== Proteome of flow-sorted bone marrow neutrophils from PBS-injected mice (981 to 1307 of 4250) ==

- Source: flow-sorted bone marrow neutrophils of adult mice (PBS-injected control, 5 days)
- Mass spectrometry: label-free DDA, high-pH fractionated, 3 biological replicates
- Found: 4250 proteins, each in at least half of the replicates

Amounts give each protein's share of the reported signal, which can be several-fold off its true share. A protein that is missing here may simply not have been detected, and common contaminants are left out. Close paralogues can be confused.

Rank	Gene name	Protein name	Abundance (ppm)
981	Tsn	Translin	130
982	Wdfy4	WD repeat- and FYVE domain-containing protein 4	130
983	Puf60	Poly(U)-binding-splicing factor PUF60	130
984	Plaa	Phospholipase A-2-activating protein	130
985	Polr2a	DNA-directed RNA polymerase II subunit RPB1	130
986	Btk	Tyrosine-protein kinase BTK	130
987	Adss2	Adenylosuccinate synthetase isozyme 2	130
988	Rpl34	Large ribosomal subunit protein eL34	130
989	Scp2	Sterol carrier protein 2	130
990	Pnn	Pinin	130
991	Akr1a1	Aldo-keto reductase family 1 member A1	130
992	Psmb2	Proteasome subunit beta type-2	130
993	Hook3	Protein Hook homolog 3	130
994	Kpna4	Importin subunit alpha-3	130
995	FAM120A	Constitutive coactivator of PPAR-gamma-like protein 1	130
996	Nup155	Nuclear pore complex protein Nup155	130
997	Son	Protein SON	130
998	Rpl23a	Large ribosomal subunit protein uL23	130
999	Pacs1	Phosphofurin acidic cluster sorting protein 1	130
1000	Umps	Uridine 5'-monophosphate synthase	120
1001	Baz1b	Tyrosine-protein kinase BAZ1B	120
1002	Gpx1	Glutathione peroxidase 1	120
1003	Hsd17b10	3-hydroxyacyl-CoA dehydrogenase type-2	120
1004	Brd4	Bromodomain-containing protein 4	120
1005	Eif5b	Eukaryotic translation initiation factor 5B	120
1006	Rpl24	Large ribosomal subunit protein eL24	120
1007	Psmb4	Proteasome subunit beta type-4	120
1008	Srp68	Signal recognition particle subunit SRP68	120
1009	Srrm2	Serine/arginine repetitive matrix protein 2	120
1010	Ankrd13a	Ankyrin repeat domain-containing protein 13A	120
1011	Hsd17b4	Peroxisomal multifunctional enzyme type 2	120
1012	Snap23	Synaptosomal-associated protein 23	120
1013	Atp6v1d	V-type proton ATPase subunit D	120
1014	Ccar2	Cell cycle and apoptosis regulator protein 2	120
1015	Rpl7a	Large ribosomal subunit protein eL8	120
1016	Sp110	Sp110 nuclear body protein	120
1017	Ppa1	Inorganic pyrophosphatase	120
1018	Gca	Grancalcin	120
1019	Safb	Scaffold attachment factor B1	120
1020	Uba7	Ubiquitin-like modifier-activating enzyme 7	120
1021	Farsa	Phenylalanine--tRNA ligase alpha subunit	120
1022	Osbp	Oxysterol-binding protein 1	120
1023	Ube2k	Ubiquitin-conjugating enzyme E2 K	120
1024	Snx6	Sorting nexin-6	120
1025	Adam10	Disintegrin and metalloproteinase domain-containing protein 10	120
1026	Vamp8	Vesicle-associated membrane protein 8	120
1027	Prkacb	cAMP-dependent protein kinase catalytic subunit beta	120
1028	Atp6v1h	V-type proton ATPase subunit H	120
1029	Rrm1	Ribonucleoside-diphosphate reductase large subunit	120
1030	Nomo1	BOS complex subunit NOMO1	120
1031	Prkaa1	5'-AMP-activated protein kinase catalytic subunit alpha-1	120
1032	Dnaja2	DnaJ homolog subfamily A member 2	120
1033	Prex1	Phosphatidylinositol 3,4,5-trisphosphate-dependent Rac exchanger 1 protein	120
1034	Rpl22	Large ribosomal subunit protein eL22	120
1035	Rap1gds1	Rap1 GTPase-GDP dissociation stimulator 1	120
1036	Ctbp1	C-terminal-binding protein 1	120
1037	Polr2b	DNA-directed RNA polymerase II subunit RPB2	120
1038	Stt3b	Dolichyl-diphosphooligosaccharide--protein glycosyltransferase subunit STT3B	120
1039	Hmgn5	High mobility group nucleosome-binding domain-containing protein 5	120
1040	Gpx4	Phospholipid hydroperoxide glutathione peroxidase GPX4	120
1041	Ywhaq	14-3-3 protein theta	120
1042	Sdha	Succinate dehydrogenase [ubiquinone] flavoprotein subunit, mitochondrial	120
1043	Dgat1	Diacylglycerol O-acyltransferase 1	120
1044	Eif1ax	Eukaryotic translation initiation factor 1A, X-chromosomal	120
1045	Vcpip1	Deubiquitinating protein VCPIP1	120
1046	Itsn2	Intersectin-2	120
1047	Srp72	Signal recognition particle subunit SRP72	120
1048	Ap1b1	AP-1 complex subunit beta-1	120
1049	Acot7	Cytosolic acyl coenzyme A thioester hydrolase	120
1050	Tomm34	Mitochondrial import receptor subunit TOM34	120
1051	Cul3	Cullin-3	120
1052	Zc3hav1	Zinc finger CCCH-type antiviral protein 1	120
1053	Stat6	Signal transducer and transcription activator 6	120
1054	St13	Hsc70-interacting protein	120
1055	Luc7l2	Putative RNA-binding protein Luc7-like 2	120
1056	Fbl	rRNA 2'-O-methyltransferase fibrillarin	120
1057	Lrrc47	Leucine-rich repeat-containing protein 47	110
1058	Acaa1a/Acaa1b	3-ketoacyl-CoA thiolase A, peroxisomal	110
1059	Sart3	Spliceosome associated factor 3, U4/U6 recycling protein	110
1060	Bzw2	eIF5-mimic protein 1	110
1061	Sacm1l	Phosphatidylinositol-3-phosphatase SAC1	110
1062	Arap3	Arf-GAP with Rho-GAP domain, ANK repeat and PH domain-containing protein 3	110
1063	Aldh3a2	Aldehyde dehydrogenase family 3 member A2	110
1064	Hmox2	Heme oxygenase 2	110
1065	Septin11	Septin-11	110
1066	Ppp6r3	Serine/threonine-protein phosphatase 6 regulatory subunit 3	110
1067	Cybc1	Cytochrome b-245 chaperone 1	110
1068	Stim1	Stromal interaction molecule 1	110
1069	Rnf181	E3 ubiquitin-protein ligase RNF181	110
1070	Xpnpep1	Xaa-Pro aminopeptidase 1	110
1071	Ftl1	Ferritin light chain 1	110
1072	Pdcl3	Phosducin-like protein 3	110
1073	Pik3cg	Phosphatidylinositol 4,5-bisphosphate 3-kinase catalytic subunit gamma isoform	110
1074	Impdh2	Inosine-5'-monophosphate dehydrogenase 2	110
1075	Serpinb6	Serpin B6	110
1076	Rps15a	Small ribosomal subunit protein uS8	110
1077	Morc3	MORC family CW-type zinc finger protein 3	110
1078	Serpina3k	Serine protease inhibitor A3K	110
1079	Rpl21	Large ribosomal subunit protein eL21	110
1080	Map2k2	Dual specificity mitogen-activated protein kinase kinase 2	110
1081	Mars1	Methionine--tRNA ligase, cytoplasmic	110
1082	Dnm1l	Dynamin-1-like protein	110
1083	S100a6	Protein S100-A6	110
1084	Tor1aip1	Torsin-1A-interacting protein 1	110
1085	Dnajc9	DnaJ homolog subfamily C member 9	110
1086	Mcemp1	Mast cell-expressed membrane protein 1	110
1087	Nqo2	Ribosyldihydronicotinamide dehydrogenase [quinone]	110
1088	Cdc5l	Cell division cycle 5-like protein	110
1089	Rpl9	Large ribosomal subunit protein uL6	110
1090	Nucb2	Nucleobindin-2	110
1091	Apeh	Acylamino-acid-releasing enzyme	110
1092	Rcc1	Regulator of chromosome condensation	110
1093	Fh	Fumarate hydratase, mitochondrial	110
1094	Csnk2a1	Casein kinase II subunit alpha	110
1095	Hsd17b12	Very-long-chain 3-oxoacyl-CoA reductase	110
1096	Ssrp1	FACT complex subunit SSRP1	110
1097	Lnpep	Leucyl-cystinyl aminopeptidase	110
1098	Gmps	GMP synthase [glutamine-hydrolyzing]	110
1099	Pcyt1a	Choline-phosphate cytidylyltransferase A	110
1100	Lrch4	Leucine-rich repeat and calponin homology domain-containing protein 4	110
1101	Taok3	Serine/threonine-protein kinase TAO3	110
1102	Eif3m	Eukaryotic translation initiation factor 3 subunit M	110
1103	Arhgap30	Rho GTPase-activating protein 30	110
1104	Srp54	Signal recognition particle subunit SRP54	110
1105	Eif4a2	Eukaryotic initiation factor 4A-II	110
1106	Pstpip2	Proline-serine-threonine phosphatase-interacting protein 2	110
1107	Arid3a	AT-rich interactive domain-containing protein 3A	110
1108	Rab31	Ras-related protein Rab-31	110
1109	Cops2	COP9 signalosome complex subunit 2	110
1110	Aip	AH receptor-interacting protein	110
1111	Wipf1	WAS/WASL-interacting protein family member 1	110
1112	Lrg1	Leucine-rich HEV glycoprotein	110
1113	Ppp1r7	Protein phosphatase 1 regulatory subunit 7	110
1114	Sec24c	SEC24 homolog C, COPII coat complex component	110
1115	Eif4g2	Eukaryotic translation initiation factor 4 gamma 2	110
1116	Rpl29	Large ribosomal subunit protein eL29	110
1117	Dad1	Dolichyl-diphosphooligosaccharide--protein glycosyltransferase subunit DAD1	110
1118	Orm1	Alpha-1-acid glycoprotein 1	110
1119	Mogs	Mannosyl-oligosaccharide glucosidase	110
1120	Chmp2a	Charged multivesicular body protein 2a	110
1121	Eps15	Epidermal growth factor receptor substrate 15	110
1122	Nup188	Nucleoporin NUP188	110
1123	Mtdh	Protein LYRIC	110
1124	Naca	Nascent polypeptide-associated complex subunit alpha	100
1125	Rflnb	Refilin-B	100
1126	Sin3a	Paired amphipathic helix protein Sin3a	100
1127	Purb	Transcriptional regulator protein Pur-beta	100
1128	Sec23b	Protein transport protein Sec23B	100
1129	Lyst	Lysosomal-trafficking regulator	100
1130	Pla2g4a	Cytosolic phospholipase A2	100
1131	Erap1	Endoplasmic reticulum aminopeptidase 1	100
1132	Uqcrc2	Cytochrome b-c1 complex subunit 2, mitochondrial	100
1133	Ncapg	Non-SMC condensin I complex, subunit G	100
1134	Ago2	Protein argonaute-2	100
1135	Calm3/Calm2/Calm1	Calmodulin-3	100
1136	Pigt	GPI-anchor transamidase component PIGT	100
1137	Dld	Dihydrolipoyl dehydrogenase, mitochondrial	100
1138	Smap2	Stromal membrane-associated protein 2	100
1139	Rela	Transcription factor p65	100
1140	Rigi	Antiviral innate immune response receptor RIG-I	100
1141	Synj1	Synaptojanin-1	100
1142	Fkbp15	FK506-binding protein 15	100
1143	Ano10	Anoctamin-10	100
1144	Hvcn1	Voltage-gated hydrogen channel 1	100
1145	Rassf3	Ras association domain-containing protein 3	100
1146	Sucla2	Succinate--CoA ligase [ADP-forming] subunit beta, mitochondrial	100
1147	Ankfy1	Rabankyrin-5	100
1148	Hspa14	Heat shock 70 kDa protein 14	100
1149	Tpm4	Tropomyosin alpha-4 chain	100
1150	Uqcrfs1	Cytochrome b-c1 complex subunit Rieske, mitochondrial	100
1151	Il36g	Interleukin-36 gamma	100
1152	Ube2v1/Ube2v2	Ubiquitin-conjugating enzyme E2 variant 1	100
1153	Fyb1	FYN-binding protein 1	100
1154	Spcs2	Signal peptidase complex subunit 2	100
1155	Triobp	TRIO and F-actin-binding protein	100
1156	Ubr2	E3 ubiquitin-protein ligase UBR2	100
1157	Nasp	Nuclear autoantigenic sperm protein	100
1158	Arl8b	ADP-ribosylation factor-like protein 8B	100
1159	Hspa4l	Heat shock 70 kDa protein 4L	100
1160	Zzef1	Zinc finger ZZ-type and EF-hand domain-containing protein 1	100
1161	Tm9sf2	Transmembrane 9 superfamily member 2	100
1162	Tapbp	Tapasin	100
1163	Eif3e	Eukaryotic translation initiation factor 3 subunit E	100
1164	Lamp1	Lysosome-associated membrane glycoprotein 1	100
1165	Washc2	WASH complex subunit 2	100
1166	Nop58	Nucleolar protein 58	99
1167	Ogt	UDP-N-acetylglucosamine--peptide N-acetylglucosaminyltransferase 110 kDa subunit	99
1168	Yars1	Tyrosine--tRNA ligase, cytoplasmic	99
1169	Hnrnph1	Heterogeneous nuclear ribonucleoprotein H	99
1170	Mapre1	Microtubule-associated protein RP/EB family member 1	99
1171	Gak	Cyclin-G-associated kinase	98
1172	Gnb1	Guanine nucleotide-binding protein G(I)/G(S)/G(T) subunit beta-1	98
1173	Ssr4	Translocon-associated protein subunit delta	98
1174	Me2	NAD-dependent malic enzyme, mitochondrial	98
1175	Arpc3	Actin-related protein 2/3 complex subunit 3	98
1176	Wasf2	Actin-binding protein WASF2	98
1177	Get3	ATPase GET3	98
1178	Gmppb	Mannose-1-phosphate guanylyltransferase catalytic subunit beta	98
1179	Mgam	Sucrase-isomaltase, intestinal	98
1180	Psmd14	26S proteasome non-ATPase regulatory subunit 14	97
1181	Rin3	Ras and Rab interactor 3	97
1182	Ddx42	ATP-dependent RNA helicase DDX42	97
1183	Psmd4	26S proteasome non-ATPase regulatory subunit 4	97
1184	Plcl2	Inactive phospholipase C-like protein 2	97
1185	Rpa1	Replication protein A 70 kDa DNA-binding subunit	97
1186	Kif13b	Kinesin-like protein	97
1187	Shmt1	Serine hydroxymethyltransferase, cytosolic	97
1188	Prps1	Ribose-phosphate pyrophosphokinase 1	96
1189	Eif3h	Eukaryotic translation initiation factor 3 subunit H	96
1190	Aifm1	Apoptosis-inducing factor 1, mitochondrial	96
1191	Mcu	Calcium uniporter protein, mitochondrial	95
1192	Wnk1	Serine/threonine-protein kinase WNK1	95
1193	Cds2	Phosphatidate cytidylyltransferase 2	95
1194	Pebp1	Phosphatidylethanolamine-binding protein 1	95
1195	Cars1	Cysteine--tRNA ligase, cytoplasmic	95
1196	Mat2a	S-adenosylmethionine synthase isoform type-2	95
1197	Gripap1	GRIP1-associated protein 1	95
1198	Prkar1a	cAMP-dependent protein kinase type I-alpha regulatory subunit	94
1199	Smg1	Serine/threonine-protein kinase SMG1	94
1200	Rgs19	Regulator of G-protein signaling 19	94
1201	Fbp1	Fructose-1,6-bisphosphatase 1	94
1202	Pik3r1	Phosphatidylinositol 3-kinase regulatory subunit alpha	94
1203	Rps24	Small ribosomal subunit protein eS24	94
1204	Ddx19a	ATP-dependent RNA helicase DDX19A	94
1205	Edc4	Enhancer of mRNA-decapping protein 4	94
1206	Mapkapk2	MAP kinase-activated protein kinase 2	93
1207	Map2k1	Dual specificity mitogen-activated protein kinase kinase 1	93
1208	Tcerg1	Transcription elongation regulator 1	93
1209	Mtmr3	Phosphatidylinositol-3,5-bisphosphate 3-phosphatase MTMR3	93
1210	Map2k4	Dual specificity mitogen-activated protein kinase kinase 4	93
1211	Casp1	Caspase-1	93
1212	Fryl	FRY like transcription coactivator	92
1213	Tmem63a	Mechanosensitive cation channel TMEM63A	92
1214	Ccar1	Cell division cycle and apoptosis regulator protein 1	92
1215	Abca13	ATP-binding cassette sub-family A member 13	92
1216	Isyna1	Inositol-3-phosphate synthase 1	92
1217	Sgpl1	Sphingosine-1-phosphate lyase 1	92
1218	Ncam1	Neural cell adhesion molecule 1	92
1219	Uchl5	Ubiquitin carboxyl-terminal hydrolase isozyme L5	91
1220	Arfgef2	Brefeldin A-inhibited guanine nucleotide-exchange protein 2	91
1221	Psmb6	Proteasome subunit beta type-6	91
1222	Ddx23	Probable ATP-dependent RNA helicase DDX23	91
1223	Snrnp40	U5 small nuclear ribonucleoprotein 40 kDa protein	91
1224	Lamtor3	Ragulator complex protein LAMTOR3	91
1225	Casp3	Caspase-3	91
1226	Nt5c3a	Cytosolic 5'-nucleotidase 3A	91
1227	Nup98	Nuclear pore complex protein Nup98-Nup96	91
1228	Srsf7	Serine/arginine-rich splicing factor 7	91
1229	Top2a	DNA topoisomerase 2-alpha	91
1230	Chdh	Choline dehydrogenase, mitochondrial	91
1231	Gnaq	Guanine nucleotide-binding protein G(q) subunit alpha	90
1232	Rab5b	Ras-related protein Rab-5B	90
1233	Map2k3	Dual specificity mitogen-activated protein kinase kinase 3	90
1234	Shmt2	Serine hydroxymethyltransferase, mitochondrial	90
1235	Rbm8a	RNA-binding protein 8A	90
1236	Lig1	DNA ligase 1	90
1237	Prcp	Lysosomal Pro-X carboxypeptidase	90
1238	Fkbp3	Peptidyl-prolyl cis-trans isomerase FKBP3	90
1239	Psmb5	Proteasome subunit beta type-5	90
1240	Ppm1a	Protein phosphatase 1A	90
1241	Wars1	Tryptophan--tRNA ligase, cytoplasmic	89
1242	Apex1	DNA repair nuclease/redox regulator APEX1	89
1243	Fcn2	Ficolin-2	89
1244	Srrm1	Serine/arginine repetitive matrix protein 1	89
1245	Plscr1	Phospholipid scramblase 1	89
1246	F13a1	Coagulation factor XIII A chain	89
1247	Mybbp1a	Myb-binding protein 1A	88
1248	Eif3j1/Eif3j2	Eukaryotic translation initiation factor 3 subunit J-A	88
1249	Tut7	Terminal uridylyltransferase 7	88
1250	Tap1	Antigen peptide transporter 1	88
1251	Rab4b	Ras-related protein Rab-4B	88
1252	Appl1	DCC-interacting protein 13-alpha	88
1253	Smu1	WD40 repeat-containing protein SMU1	88
1254	Srm	Spermidine synthase	88
1255	Cpt1a	Carnitine O-palmitoyltransferase 1, liver isoform	88
1256	Cpsf6	Cleavage and polyadenylation specificity factor subunit 6	87
1257	Lamtor1	Ragulator complex protein LAMTOR1	87
1258	Nucb1	Nucleobindin-1	87
1259	Magoh/Magohb	Protein mago nashi homolog	87
1260	Sh3bgrl3	SH3 domain-binding glutamic acid-rich-like protein 3	87
1261	Pitpnb	Phosphatidylinositol transfer protein beta isoform	87
1262	Prpf40a	Pre-mRNA-processing factor 40 homolog A	87
1263	Tm9sf3	Transmembrane 9 superfamily member 3	87
1264	Dock10	Dedicator of cytokinesis protein 10	87
1265	Diaph2	Protein diaphanous homolog 2	87
1266	Nek9	Serine/threonine-protein kinase Nek9	87
1267	Crocc	Rootletin	86
1268	Tbc1d15	TBC1 domain family member 15	86
1269	Napa	Alpha-soluble NSF attachment protein	86
1270	Abce1	ATP-binding cassette sub-family E member 1	86
1271	Dtymk	Thymidylate kinase	86
1272	Ncstn	Nicastrin	86
1273	Macf1	Microtubule-actin cross-linking factor 1, isoforms 1/2/3/4	86
1274	Ttr	Transthyretin	86
1275	Vps36	Vacuolar protein-sorting-associated protein 36	85
1276	Prpf6	Pre-mRNA-processing factor 6	85
1277	Stap1	Signal-transducing adaptor protein 1	85
1278	Atxn2l	Ataxin-2-like protein	85
1279	Acot9	Acyl-coenzyme A thioesterase 9, mitochondrial	85
1280	Rpl12	Large ribosomal subunit protein uL11	85
1281	Snx5	Sorting nexin-5	85
1282	Csde1	Cold shock domain-containing protein E1	85
1283	Tcea1	Transcription elongation factor A protein 1	84
1284	Tmcc1	Transmembrane and coiled-coil domains protein 1	84
1285	Ak2	Adenylate kinase 2, mitochondrial	84
1286	Ptprj	Receptor-type tyrosine-protein phosphatase eta	84
1287	Uso1	General vesicular transport factor p115	84
1288	Ube2m	NEDD8-conjugating enzyme Ubc12	84
1289	Nceh1	Neutral cholesterol ester hydrolase 1	84
1290	Rpl37a	Large ribosomal subunit protein eL43	84
1291	Casp8	Caspase-8	84
1292	Echs1	Enoyl-CoA hydratase, mitochondrial	83
1293	Mlkl	Mixed lineage kinase domain-like protein	83
1294	Abracl	Costars family protein ABRACL	83
1295	Pspc1	Paraspeckle component 1	83
1296	Fis1	Mitochondrial fission 1 protein	83
1297	Snrpa	U1 small nuclear ribonucleoprotein A	83
1298	Bub3	Mitotic checkpoint protein BUB3	83
1299	Ggh	Gamma-glutamyl hydrolase	83
1300	Rock2	Rho-associated protein kinase 2	83
1301	Rap1gap2	Rap1 GTPase-activating protein 2	82
1302	Samsn1	SAM domain-containing protein SAMSN-1	82
1303	Brd3	Bromodomain-containing protein 3	82
1304	Kiaa0513	Uncharacterized protein KIAA0513	82
1305	G3bp1	Ras GTPase-activating protein-binding protein 1	82
1306	Trim25	E3 ubiquitin/ISG15 ligase TRIM25	82
1307	Kras	GTPase KRas	82